# Rattus norvegicus Olfactomedin-like protein 3 (Olfml3)

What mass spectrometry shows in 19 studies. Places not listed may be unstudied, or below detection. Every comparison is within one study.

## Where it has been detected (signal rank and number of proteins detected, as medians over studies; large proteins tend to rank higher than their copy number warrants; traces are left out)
  tendon  rank 37 of 220 (1 study)
  periodontal ligament  rank 230 of 600 (1 study)
  biotube graft  rank 380 of 1600 (1 study)
  lung  rank 1800 of 5100 (3 studies, 920 to 1900)
  right ventricle  rank 2000 of 5300 (1 study)
  heart primordium  rank 2400 of 7200 (1 study)
  kidney  rank 2400 of 6200 (4 studies, 1600 to 2800)
  right atrium  rank 2400 of 5700 (1 study)
  left atrium  rank 2400 of 5600 (1 study)
  neurointermediate lobe of pituitary  rank 3400 of 7300 (2 studies, 2700 to 4200)
  trigeminal ganglion  rank 3000 of 4800 (1 study)
  glomerulus  rank 3500 of 6200 (1 study)
  left ventricle  rank 3300 of 5400 (1 study)
  primitive heart tube  rank 3800 of 7100 (1 study)
  bone marrow mesenchymal stromal cells  rank 4400 of 7300 (1 study)

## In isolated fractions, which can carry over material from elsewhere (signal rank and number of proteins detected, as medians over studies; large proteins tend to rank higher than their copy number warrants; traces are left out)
  C6 cells, culture medium  rank 110 of 630 (1 study)

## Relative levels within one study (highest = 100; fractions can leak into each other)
  lung 100, kidney 35, testis 19
  lung 100, kidney 61, skeletal muscle 45, testis 18

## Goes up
  primary cells from DMBA-induced mammary tumours of female Wistar rats, expanded in culture | 3D spheroid culture vs 2D monolayer culture | 2.6x (n=5)

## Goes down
  angiotumoroids of primary rat breast tumor cells co-cultured with adipose-derived microvascular fragments in low-attachment culture vs spheroids of primary rat breast tumor cells grown in low-attachment culture | angiotumoroid (tumor cells plus microvascular fragments) vs tumor cell spheroid | 3.5x (n=4)

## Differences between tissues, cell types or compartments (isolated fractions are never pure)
  femoral bone tissue of rats | defect callus with scaffold vs contralateral bone, non-diabetic rats, 21 days | 1.8x lower (n=4)
  femoral bone tissue of rats | defect callus with scaffold vs contralateral bone, diabetic rats, 21 days | 1.5x lower (n=4)
  Rattus norvegicus | kidney vs lung | 2.6x lower (n=8, technical repeats)
  Rattus norvegicus | lung vs kidney | 1.5x higher (n=4)
  Rattus norvegicus | testis vs kidney | 3.3x lower (n=4)